**Thrombospondin 2 (THBS2) in Canis lupus [D5IGD0]**

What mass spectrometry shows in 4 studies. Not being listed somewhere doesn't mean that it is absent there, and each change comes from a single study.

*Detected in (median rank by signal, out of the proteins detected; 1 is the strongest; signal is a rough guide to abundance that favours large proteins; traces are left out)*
• bone: #51 of 110 (1 study)
• cerebrospinal fluid: #600 of 1000 (1 study)

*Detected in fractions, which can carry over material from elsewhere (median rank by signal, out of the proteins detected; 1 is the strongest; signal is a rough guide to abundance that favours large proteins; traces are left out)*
• adipose-derived mesenchymal stem cells, culture medium: #70 of 580 (2 studies, 22 to 120)

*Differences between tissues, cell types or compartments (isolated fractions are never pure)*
• SEC fraction 3 vs SEC fraction 4 [pooled cerebrospinal fluid from dogs]: 10x lower (n=3)
• SEC fraction 3 vs SEC fraction 5 [pooled cerebrospinal fluid from dogs]: 7.7x lower (n=3)